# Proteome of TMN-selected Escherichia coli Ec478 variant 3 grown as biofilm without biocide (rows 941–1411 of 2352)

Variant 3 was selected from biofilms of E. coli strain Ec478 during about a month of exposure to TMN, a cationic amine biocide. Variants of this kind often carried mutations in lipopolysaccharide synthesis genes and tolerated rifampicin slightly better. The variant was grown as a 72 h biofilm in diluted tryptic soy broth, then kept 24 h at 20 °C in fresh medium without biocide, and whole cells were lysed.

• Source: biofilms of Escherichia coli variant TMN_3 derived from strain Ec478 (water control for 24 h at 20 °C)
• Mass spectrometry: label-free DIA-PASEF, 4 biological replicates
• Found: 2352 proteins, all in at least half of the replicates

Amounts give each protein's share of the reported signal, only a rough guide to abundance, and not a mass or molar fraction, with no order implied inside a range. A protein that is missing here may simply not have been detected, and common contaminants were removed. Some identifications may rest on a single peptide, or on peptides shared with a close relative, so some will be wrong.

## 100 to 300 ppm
• adhP (Alcohol dehydrogenase, propanol-preferring)
• ahpF (Alkyl hydroperoxide reductase subunit F)
• amn (AMP nucleosidase)
• ansA (L-asparaginase 1)
• apaH (Bis(5'-nucleosyl)-tetraphosphatase [symmetrical])
• arcB (Aerobic respiration control sensor protein ArcB)
• argE (Acetylornithine deacetylase)
• aroD (3-dehydroquinate dehydratase)
• aroG (Phospho-2-dehydro-3-deoxyheptonate aldolase, Phe-sensitive)
• aroH (Phospho-2-dehydro-3-deoxyheptonate aldolase, Trp-sensitive)
• aroL (Shikimate kinase 2)
• artJ (ABC transporter arginine-binding protein 1)
• asnA (Aspartate--ammonia ligase)
• astA (Arginine N-succinyltransferase)
• bcsE (Cyclic di-GMP binding protein BcsE)
• bcsQ (Cellulose biosynthesis protein BcsQ)
• bglX (Periplasmic beta-glucosidase)
• btuB (Vitamin B12 transporter BtuB)
• cnu (OriC-binding nucleoid-associated protein)
• coaA (Pantothenate kinase)
• cpoB (Cell division coordinator CpoB)
• csgA (Major curlin subunit)
• cspD (Cold shock-like protein CspD)
• cueO (Multicopper oxidase CueO)
• cycA (D-serine/D-alanine/glycine transporter)
• cysE (Serine acetyltransferase)
• cysM (Cysteine synthase B)
• dadA (D-amino acid dehydrogenase)
• dapF (Diaminopimelate epimerase)
• dcuC (Anaerobic C4-dicarboxylate transporter DcuC)
• dedD (Cell division protein DedD)
• def (Peptide deformylase)
• dnaC (Replicative helicase loader DnaC)
• dnaX (DNA polymerase III subunit tau)
• dosP (Oxygen sensor protein DosP)
• dxs (1-deoxy-D-xylulose-5-phosphate synthase)
• epd (D-erythrose-4-phosphate dehydrogenase)
• epmA (Elongation factor P--(R)-beta-lysine ligase)
• fabY (Probable acyltransferase FabY)
• fadI (3-ketoacyl-CoA thiolase FadI)
• fdoG (Formate dehydrogenase-O major subunit)
• fdoH (Formate dehydrogenase-O iron-sulfur subunit)
• fhuA (Ferrichrome outer membrane transporter/phage receptor)
• fkpB (FKBP-type 16 kDa peptidyl-prolyl cis-trans isomerase)
• frdC (Fumarate reductase subunit C)
• ftsE (Cell division ATP-binding protein FtsE)
• ftsN (Cell division protein FtsN)
• ftsX (Cell division protein FtsX)
• galE (UDP-glucose 4-epimerase)
• galT (Galactose-1-phosphate uridylyltransferase)
• glnG (DNA-binding transcriptional regulator NtrC)
• glnP (Glutamine transport system permease protein GlnP)
• gloA (Lactoylglutathione lyase)
• glpR (Glycerol-3-phosphate regulon repressor)
• glpX (Fructose-1,6-bisphosphatase 1 class 2)
• gltK (Glutamate/aspartate import permease protein GltK)
• glxK (Glycerate 3-kinase)
• gnsB (Protein GnsB)
• gpmB (Probable phosphoglycerate mutase GpmB)
• gshB (Glutathione synthetase)
• gss (Bifunctional glutathionylspermidine synthetase/amidase)
• hdeB (Acid stress chaperone HdeB)
• hdeD (Protein HdeD)
• hemE (Uroporphyrinogen decarboxylase)
• hflX (GTPase HflX)
• hpt (Hypoxanthine phosphoribosyltransferase)
• hscA (Chaperone protein HscA)
• hybO (Hydrogenase-2 small chain)
• iaaA (Isoaspartyl peptidase)
• iscA (Iron-binding protein IscA)
• ispA (Farnesyl diphosphate synthase)
• ispU (Ditrans,polycis-undecaprenyl-diphosphate synthase ((2E,6E)-farnesyl-diphosphate specific))
• lasT (Uncharacterized tRNA/rRNA methyltransferase LasT)
• lexA (LexA repressor)
• livJ (Leu/Ile/Val-binding protein)
• lldD (L-lactate dehydrogenase)
• lptB (Lipopolysaccharide export system ATP-binding protein LptB)
• lptD (LPS-assembly protein LptD)
• lptE (LPS-assembly lipoprotein LptE)
• lpxC (UDP-3-O-acyl-N-acetylglucosamine deacetylase)
• lsrF (3-hydroxy-5-phosphonooxypentane-2,4-dione thiolase)
• lysU (Lysine--tRNA ligase, heat inducible)
• mak (Fructokinase)
• malK (Maltose/maltodextrin import ATP-binding protein MalK)
• mcbR (HTH-type transcriptional regulator McbR)
• mdoG (Glucans biosynthesis protein G)
• mdtF (Multidrug resistance protein MdtF)
• menD (2-succinyl-5-enolpyruvyl-6-hydroxy-3-cyclohexene-1-carboxylate synthase)
• metJ (Met repressor)
• mipA (MltA-interacting protein)
• mlaA (Intermembrane phospholipid transport system lipoprotein MlaA)
• mlaF (Intermembrane phospholipid transport system ATP-binding protein MlaF)
• mlrA (HTH-type transcriptional regulator MlrA)
• mltB (Membrane-bound lytic murein transglycosylase B)
• moaE (Molybdopterin synthase catalytic subunit)
• mreC (Cell shape-determining protein MreC)
• mukB (Chromosome partition protein MukB)
• murB (UDP-N-acetylenolpyruvoylglucosamine reductase)
• murC (UDP-N-acetylmuramate--L-alanine ligase)
• murE (UDP-N-acetylmuramoyl-L-alanyl-D-glutamate--2,6-diaminopimelate ligase)
• murF (UDP-N-acetylmuramoyl-tripeptide--D-alanyl-D-alanine ligase)
• murG (UDP-N-acetylglucosamine--N-acetylmuramyl-(pentapeptide) pyrophosphoryl-undecaprenol N-acetylglucosamine transferase)
• nadC (Nicotinate-nucleotide pyrophosphorylase [carboxylating])
• nagC (DNA-binding transcriptional dual regulator NagC)
• napA (Periplasmic nitrate reductase)
• narL (Nitrate/nitrite response regulator protein NarL)
• narQ (Nitrate/nitrite sensor protein NarQ)
• nfrA (Bacteriophage adsorption protein A)
• nikA (Nickel-binding periplasmic protein)
• nirB (Nitrite reductase (NADH) large subunit)
• oppD (Oligopeptide transport ATP-binding protein OppD)
• oppF (Oligopeptide transport ATP-binding protein OppF)
• oxyR (DNA-binding transcriptional dual regulator OxyR)
• parC (DNA topoisomerase 4 subunit A)
• pepA (Cytosol aminopeptidase)
• pfkB (ATP-dependent 6-phosphofructokinase isozyme 2)
• pitA (Low-affinity inorganic phosphate transporter PitA)
• potG (Putrescine transport ATP-binding protein PotG)
• ppiC (Peptidyl-prolyl cis-trans isomerase C)
• ppnN (Pyrimidine/purine nucleotide 5'-monophosphate nucleosidase)
• ppx (Exopolyphosphatase)
• preA (NAD-dependent dihydropyrimidine dehydrogenase subunit PreA)
• prfA (Peptide chain release factor RF1)
• prkB (Probable phosphoribulokinase)
• prmA (Ribosomal protein L11 methyltransferase)
• prpD (2-methylcitrate dehydratase)
• psiF (Phosphate starvation-inducible protein PsiF)
• qmcA (Protein QmcA)
• rapZ (RNase adapter protein RapZ)
• rbsK (Ribokinase)
• ribA (GTP cyclohydrolase-2)
• rimO (Ribosomal protein uS12 methylthiotransferase RimO)
• rlmB (23S rRNA (guanosine-2'-O-)-methyltransferase RlmB)
• rluC (Ribosomal large subunit pseudouridine synthase C)
• rluD (Ribosomal large subunit pseudouridine synthase D)
• rnc (Ribonuclease 3)
• rpoE (ECF RNA polymerase sigma-E factor)
• rseB (Sigma-E factor regulatory protein RseB)
• rsmF (Ribosomal RNA small subunit methyltransferase F)
• rsmG (Ribosomal RNA small subunit methyltransferase G)
• rstA (Transcriptional regulatory protein RstA)
• sbp (Sulfate-binding protein)
• secE (Protein translocase subunit SecE)
• secY (Protein translocase subunit SecY)
• selA (L-seryl-tRNA(Sec) selenium transferase)
• slyB (Outer membrane lipoprotein SlyB)
• sopB (Protein SopB)
• speC (Constitutive ornithine decarboxylase)
• speD (S-adenosylmethionine decarboxylase proenzyme)
• speE (Polyamine aminopropyltransferase)
• spoT (Bifunctional (p)ppGpp synthase/hydrolase SpoT)
• sseA (3-mercaptopyruvate sulfurtransferase)
• tatD (3'-5' ssDNA/RNA exonuclease TatD)
• tehB (Tellurite methyltransferase)
• tesA (Thioesterase 1/protease 1/lysophospholipase L1)
• tesB (Acyl-CoA thioesterase 2)
• thiB (Thiamine-binding periplasmic protein)
• thiI (tRNA sulfurtransferase)
• thyA (Thymidylate synthase)
• tmk (Thymidylate kinase)
• trmA (tRNA/tmRNA (uracil-C(5))-methyltransferase)
• trmB (tRNA (guanine-N(7)-)-methyltransferase)
• truD (tRNA pseudouridine synthase D)
• tsaD (tRNA N6-adenosine threonylcarbamoyltransferase)
• tyrR (HTH-type transcriptional regulatory protein TyrR)
• ubiK (Ubiquinone biosynthesis accessory factor UbiK)
• usg (USG-1 protein)
• uspC (Universal stress protein C)
• uup (ATP-binding protein Uup)
• uxaA (Altronate dehydratase)
• waaF (Lipopolysaccharide heptosyltransferase 2)
• wecE (dTDP-4-amino-4,6-dideoxygalactose transaminase)
• wzzB (Chain length determinant protein)
• yafC (Uncharacterized HTH-type transcriptional regulator YafC)
• yagU (Inner membrane protein YagU)
• yaiL (Uncharacterized protein YaiL)
• ybaB (Nucleoid-associated protein YbaB)
• ybaK (Cys-tRNA(Pro)/Cys-tRNA(Cys) deacylase YbaK)
• ybfA (Uncharacterized protein YbfA)
• ybhB (UPF0098 protein YbhB)
• ybiV (Sugar phosphatase YbiV)
• yciK (Uncharacterized oxidoreductase YciK)
• yciU (Putative double-stranded DNA mimic protein YciU)
• ycjG (L-Ala-D/L-Glu epimerase)
• ydjA (Putative NAD(P)H nitroreductase YdjA)
• ydjY (Uncharacterized protein YdjY)
• yecM (Protein YecM)
• yehS (Uncharacterized protein YehS)
• yejF (Uncharacterized ABC transporter ATP-binding protein YejF)
• yfcD (Uncharacterized Nudix hydrolase YfcD)
• ygiB (UPF0441 protein YgiB)
• ygiQ (UPF0313 protein YgiQ)
• yhjG (AsmA family protein YhjG)
• yiaC (Peptidyl-lysine N-acetyltransferase YiaC)
• yidA (Sugar phosphatase YidA)
• yjgH (RutC family protein YjgH)
• yqcA (Flavodoxin YqcA)
• yqjC (Protein YqjC)
• ytfP (Gamma-glutamylcyclotransferase family protein YtfP)
• zapD (Cell division protein ZapD)

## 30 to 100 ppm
• acrB (Multidrug efflux pump subunit AcrB)
• actP (Cation/acetate symporter ActP)
• aidB (Putative acyl-CoA dehydrogenase AidB)
• aldA (Lactaldehyde dehydrogenase)
• allE ((S)-ureidoglycine aminohydrolase)
• allR (HTH-type transcriptional repressor AllR)
• amiA (N-acetylmuramoyl-L-alanine amidase AmiA)
• ampD (1,6-anhydro-N-acetylmuramyl-L-alanine amidase AmpD)
• ampH (D-alanyl-D-alanine-carboxypeptidase/endopeptidase AmpH)
• argP (HTH-type transcriptional regulator ArgP)
• arnA (Bifunctional polymyxin resistance protein ArnA)
• arnC (Undecaprenyl-phosphate 4-deoxy-4-formamido-L-arabinose transferase)
• artP (Arginine transport ATP-binding protein ArtP)
• baeR (Transcriptional regulatory protein BaeR)
• bcsC (Cellulose synthase operon protein C)
• bcsG (Cellulose biosynthesis protein BcsG)
• bioD1 (ATP-dependent dethiobiotin synthetase BioD 1)
• btsT (Pyruvate/proton symporter BtsT)
• cadA (Inducible lysine decarboxylase)
• cca (Multifunctional CCA protein)
• cheW (Chemotaxis protein CheW)
• citD (Citrate lyase acyl carrier protein)
• citE (Citrate lyase subunit beta)
• citF (Citrate lyase alpha chain)
• clpS (ATP-dependent Clp protease adapter protein ClpS)
• copA (Copper-exporting P-type ATPase)
• corC (Magnesium and cobalt efflux protein CorC)
• cpdA (3',5'-cyclic adenosine monophosphate phosphodiesterase CpdA)
• cpxA (Sensor histidine kinase CpxA)
• csqR (HTH-type transcriptional repressor CsqR)
• curA (NADPH-dependent curcumin reductase)
• cydC (Glutathione/L-cysteine transport system ATP-binding/permease protein CydC)
• dam (DNA adenine methylase)
• dcm (DNA-cytosine methyltransferase)
• dctR (HTH-type transcriptional regulator DctR)
• dgkA (Diacylglycerol kinase)
• dhaM (PEP-dependent dihydroxyacetone kinase, phosphoryl donor subunit DhaM)
• djlA (Co-chaperone protein DjlA)
• dnaA (Chromosomal replication initiator protein DnaA)
• dppD (Dipeptide transport ATP-binding protein DppD)
• dsbB (Disulfide bond formation protein B)
• dtd (D-aminoacyl-tRNA deacylase)
• dtpA (Dipeptide and tripeptide permease A)
• efeB (Deferrochelatase)
• emrA (Multidrug export protein EmrA)
• epmB (L-lysine 2,3-aminomutase)
• eptB (Kdo(2)-lipid A phosphoethanolamine 7''-transferase)
• evgA (DNA-binding transcriptional activator EvgA)
• exbD (Biopolymer transport protein ExbD)
• exuR (Exu regulon transcriptional regulator)
• fadM (Long-chain acyl-CoA thioesterase FadM)
• fdhE (Protein FdhE)
• fdhF (Formate dehydrogenase H)
• fepB (Ferric enterobactin-binding periplasmic protein FepB)
• fetA (Probable iron export ATP-binding protein FetA)
• fliN (Flagellar motor switch protein FliN)
• flk (Flagellar regulator flk)
• focA (Formate channel FocA)
• folX (Dihydroneopterin triphosphate 2'-epimerase)
• fumD (Fumarase D)
• gadB (Glutamate decarboxylase beta)
• gadE (Transcriptional regulator GadE)
• galR (HTH-type transcriptional regulator GalR)
• ggaR (HTH-type transcriptional regulator GgaR)
• glaR (HTH-type transcriptional repressor GlaR)
• glcG (Protein GlcG)
• glnD (Bifunctional uridylyltransferase/uridylyl-removing enzyme)
• gltD (Glutamate synthase [NADPH] small chain)
• gntR (HTH-type transcriptional regulator GntR)
• gppA (Guanosine-5'-triphosphate,3'-diphosphate pyrophosphatase)
• gpr (L-glyceraldehyde 3-phosphate reductase)
• gutQ (Arabinose 5-phosphate isomerase GutQ)
• hcp (Hydroxylamine reductase)
• hcxB (Hydroxycarboxylate dehydrogenase B)
• hda (DnaA regulatory inactivator Hda)
• hemG (Protoporphyrinogen IX dehydrogenase [quinone])
• hemH (Ferrochelatase)
• hflD (High frequency lysogenization protein HflD)
• hisB (Histidine biosynthesis bifunctional protein HisB)
• hisF (Imidazole glycerol phosphate synthase subunit HisF)
• hisI (Histidine biosynthesis bifunctional protein HisIE)
• hypD (Hydrogenase maturation factor HypD)
• hypE (Carbamoyl dehydratase HypE)
• iadA (Isoaspartyl dipeptidase)
• ibpA (Small heat shock protein IbpA)
• iclR (Transcriptional repressor IclR)
• ilvD (Dihydroxy-acid dehydratase)
• ilvI (Acetolactate synthase isozyme 3 large subunit)
• ispD (2-C-methyl-D-erythritol 4-phosphate cytidylyltransferase)
• ldcA (Murein tetrapeptide carboxypeptidase)
• leuB (3-isopropylmalate dehydrogenase)
• leuC (3-isopropylmalate dehydratase large subunit)
• lolC (Lipoprotein-releasing system transmembrane protein LolC)
• lpoB (Penicillin-binding protein activator LpoB)
• lsrR (Transcriptional regulator LsrR)
• malY (Protein MalY)
• mdaB (NADPH:quinone oxidoreductase MdaB)
• mdtE (Multidrug resistance protein MdtE)
• menC (o-succinylbenzoate synthase)
• menI (1,4-dihydroxy-2-naphthoyl-CoA hydrolase)
• metB (Cystathionine gamma-synthase)
• metC (Cystathionine beta-lyase MetC)
• metL (Bifunctional aspartokinase/homoserine dehydrogenase 2)
• mfd (Transcription-repair-coupling factor)
• mglA (Galactose/methyl galactoside import ATP-binding protein MglA)
• minC (Septum site-determining protein MinC)
• mltA (Membrane-bound lytic murein transglycosylase A)
• mnaT (L-amino acid N-acyltransferase MnaT)
• mocA (Molybdenum cofactor cytidylyltransferase)
• mraZ (Transcriptional regulator MraZ)
• mrcA (Penicillin-binding protein 1A)
• mtfA (Mlc titration factor A)
• mukE (Chromosome partition protein MukE)
• murD (UDP-N-acetylmuramoylalanine--D-glutamate ligase)
• murI (Glutamate racemase)
• mutS (DNA mismatch repair protein MutS)
• nadK (NAD kinase)
• nadR (Trifunctional NAD biosynthesis/regulator protein NadR)
• nanA (N-acetylneuraminate lyase)
• nanE (Putative N-acetylmannosamine-6-phosphate 2-epimerase)
• napC (Cytochrome c-type protein NapC)
• nhaR (Transcriptional activator protein NhaR)
• nirD (Nitrite reductase (NADH) small subunit)
• nlpE (Lipoprotein NlpE)
• nudE (ADP compounds hydrolase NudE)
• nudF (ADP-ribose pyrophosphatase)
• paaY (Phenylacetic acid degradation protein PaaY)
• pabC (Aminodeoxychorismate lyase)
• paeA (Polyamine export protein)
• parE (DNA topoisomerase 4 subunit B)
• patZ (Peptidyl-lysine N-acetyltransferase PatZ)
• pcnB (Poly(A) polymerase I)
• pdeB (Probable cyclic di-GMP phosphodiesterase PdeB)
• pdeN (Probable cyclic di-GMP phosphodiesterase PdeN)
• phrB (Deoxyribodipyrimidine photo-lyase)
• pinQ (Serine recombinase PinQ)
• pldA (Phospholipase A1)
• potA (Spermidine/putrescine import ATP-binding protein PotA)
• proP (Proline/betaine transporter)
• prpB (2-methylisocitrate lyase)
• prpC (2-methylcitrate synthase)
• pstB (Phosphate import ATP-binding protein PstB)
• psuG (Pseudouridine-5'-phosphate glycosidase)
• pth (Peptidyl-tRNA hydrolase)
• ptrA (Protease 3)
• ptrB (Protease 2)
• ptsN (Nitrogen regulatory protein)
• ptsP (Phosphoenolpyruvate-dependent phosphotransferase system)
• purN (Phosphoribosylglycinamide formyltransferase)
• puuR (HTH-type transcriptional regulator PuuR)
• qorB (Quinone oxidoreductase 2)
• radA (DNA repair protein RadA)
• rarA (Replication-associated recombination protein A)
• rbn (Ribonuclease BN)
• rclA (Probable pyridine nucleotide-disulfide oxidoreductase RclA)
• rcsD (Phosphotransferase RcsD)
• recR (Recombination protein RecR)
• rfbB (dTDP-glucose 4,6-dehydratase 1)
• rffG (dTDP-glucose 4,6-dehydratase 2)
• rffH (Glucose-1-phosphate thymidylyltransferase 2)
• rihA (Pyrimidine-specific ribonucleoside hydrolase RihA)
• rimL (Ribosomal-protein-serine acetyltransferase)
• rlmI (Ribosomal RNA large subunit methyltransferase I)
• rlmM (Ribosomal RNA large subunit methyltransferase M)
• rluA (Dual-specificity RNA pseudouridine synthase RluA)
• rluF (Dual-specificity RNA pseudouridine synthase RluF)
• rng (Ribonuclease G)
• rnpA (Ribonuclease P protein component)
• rpoN (RNA polymerase sigma-54 factor)
• rpoS (RNA polymerase sigma factor RpoS)
• rpsQ (Small ribosomal subunit protein uS17)
• rsd (Regulator of sigma D)
• rseP (Regulator of sigma-E protease RseP)
• rsmB (Ribosomal RNA small subunit methyltransferase B)
• rsmD (Ribosomal RNA small subunit methyltransferase D)
• rsmE (Ribosomal RNA small subunit methyltransferase E)
• rssA (NTE family protein RssA)
• ruvA (Holliday junction branch migration complex subunit RuvA)
• slt (Soluble lytic murein transglycosylase)
• speG (Spermidine N(1)-acetyltransferase)
• srlR (Glucitol operon repressor)
• ssnA (Putative aminohydrolase SsnA)
• sthA (Soluble pyridine nucleotide transhydrogenase)
• sufB (Iron-sulfur cluster assembly protein SufB)
• sufE (Cysteine desulfuration protein SufE)
• sufS (Cysteine desulfurase)
• tam (Trans-aconitate 2-methyltransferase)
• tatA (Sec-independent protein translocase protein TatA)
• tcyP (L-cystine transporter TcyP)
• thiL (Thiamine-monophosphate kinase)
• tmaR (Pole-localizer protein TmaR)
• treB (PTS system trehalose-specific EIIBC component)
• trhP (tRNA hydroxylation protein P)
• trkA (Trk system potassium uptake protein TrkA)
• trmL (tRNA (cytidine(34)-2'-O)-methyltransferase)
• trpC (Tryptophan biosynthesis protein TrpCF)
• trpE (Anthranilate synthase component 1)
• trpGD (Bifunctional protein TrpGD)
• trxC (Thioredoxin 2)
• ttcA (tRNA-cytidine(32) 2-sulfurtransferase)
• tyrA (T-protein)
• ubiD (3-octaprenyl-4-hydroxybenzoate carboxy-lyase)
• ubiF (3-demethoxyubiquinol 3-hydroxylase)
• ubiH (2-octaprenyl-6-methoxyphenol hydroxylase)
• ubiI (2-octaprenylphenol hydroxylase)
• ugpQ (Glycerophosphodiester phosphodiesterase, cytoplasmic)
• ulaG (Probable L-ascorbate-6-phosphate lactonase UlaG)
• ung (Uracil-DNA glycosylase)
• waaG (Lipopolysaccharide glucosyltransferase WaaG)
• waaP (Lipopolysaccharide core heptose(I) kinase WaaP)
• yacC (Uncharacterized protein YacC)
• yadG (Uncharacterized ABC transporter ATP-binding protein YadG)
• yafE (Uncharacterized protein YafE)
• yafJ (Putative glutamine amidotransferase YafJ)
• ybbO (Uncharacterized oxidoreductase YbbO)
• ybdK (Putative glutamate--cysteine ligase 2)
• ybfF (Esterase YbfF)
• ybgA (Uncharacterized protein YbgA)
• ybgI (GTP cyclohydrolase 1 type 2 homolog)
• ybhC (Putative acyl-CoA thioester hydrolase YbhC)
• ybhK (Putative gluconeogenesis factor)
• ybjI (5-amino-6-(5-phospho-D-ribitylamino)uracil phosphatase YbjI)
• ybjQ (UPF0145 protein YbjQ)
• ycbB (Probable L,D-transpeptidase YcbB)
• yceB (Uncharacterized lipoprotein YceB)
• ycgL (Protein YcgL)
• yciH (Uncharacterized protein YciH)
• ycjW (Uncharacterized HTH-type transcriptional regulator YcjW)
• ycjX (Ras-like GTPase YcjX)
• ycjY (Uncharacterized protein YcjY)
• ydcT (Uncharacterized ABC transporter ATP-binding protein YdcT)
• ydeI (Uncharacterized protein YdeI)
• ydeJ (Protein YdeJ)
• ydgD (Uncharacterized serine protease YdgD)
• ydhV (Uncharacterized oxidoreductase YdhV)
• ydiJ (D-2-hydroxyglutarate dehydrogenase)
• ydiV (Putative anti-FlhC(2)FlhD(4) factor YdiV)
• yeaY (Uncharacterized lipoprotein YeaY)
• yedP (Mannosyl-3-phosphoglycerate phosphatase)
• yegS (Lipid kinase YegS)
• yeiG (S-formylglutathione hydrolase YeiG)
• yeiQ (Uncharacterized oxidoreductase YeiQ)
• yeiR (Zinc chaperone YeiR)
• yejK (Nucleoid-associated protein YejK)
• yfaY (NMN amidohydrolase-like protein YfaY)
• ygfK (Putative oxidoreductase YgfK)
• yggT (Uncharacterized protein YggT)
• yhaJ (Probable HTH-type transcriptional regulator YhaJ)
• yheS (Probable ATP-binding protein YheS)
• yhgF (Protein YhgF)
• yiaG (Uncharacterized HTH-type transcriptional regulator YiaG)
• yibH (Inner membrane protein YibH)
• yibL (Uncharacterized protein YibL)
• yigB (5-amino-6-(5-phospho-D-ribitylamino)uracil phosphatase YigB)
• yjbD (Uncharacterized protein YjbD)
• yjgM (Uncharacterized N-acetyltransferase YjgM)
• yjiM (Putative dehydratase subunit YjiM)
• yjjI (Uncharacterized protein YjjI)
• yjjX (Inosine/xanthosine triphosphatase)
• yncE (Uncharacterized protein YncE)
• ynfB (UPF0482 protein YnfB)
• yodC (Uncharacterized protein YodC)
• ypfJ (Uncharacterized protein YpfJ)
• yqgE (UPF0301 protein YqgE)
• yqgF (Putative pre-16S rRNA nuclease)
• yqhD (NADPH-dependent aldehyde reductase YqhD)
• yqjH (NADPH-dependent ferric-chelate reductase)
• yqjI (Transcriptional regulator YqjI)
• zapA (Cell division protein ZapA)
• zipA (Cell division protein ZipA)
• zur (Zinc uptake regulation protein)